Arabidopsis thaliana EMB2750, Pentatricopeptide repeat-containing protein At3g06430, chloroplastic [Q9SQU6]

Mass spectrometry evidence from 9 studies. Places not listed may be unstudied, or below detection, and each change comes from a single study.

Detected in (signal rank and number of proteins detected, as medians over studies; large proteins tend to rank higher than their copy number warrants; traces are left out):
  whole plant [no. 3300 of 8500 (2 studies, 3100 to 3500)]
  seedling [no. 2800 of 5400 (4 studies, 2400 to 3000)]

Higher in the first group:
  proUBQ10::sfGFP-MfnG (OMY-producing) vs wild type, in shoots of 14-day-old Arabidopsis thaliana seedlings grown on MS Gelzan plates: 2x (n=3)

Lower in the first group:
  150 mM NaCl for 2 days vs untreated, in Col-0, in seedlings of Arabidopsis thaliana Col-0: 3.8x (n=3)
  cycloheximide (24 h) vs no cycloheximide (24 h), wild type, in 15-day-old Arabidopsis thaliana Col-0 seedlings grown on MS agar with 1% sucrose: 2.6x (n=5)
  nitrogen starvation vs control with nitrogen, in Arabidopsis thaliana Col-0 plants: 5.2x (n=4)
  nitrogen starvation vs control with nitrogen, in atg5 knockout, in Arabidopsis thaliana plants: 8.2x (n=4)
  nitrogen starvation vs control with nitrogen, in atg8 nine-gene mutant, in Arabidopsis thaliana plants: quantified only in atg8 control (n=4)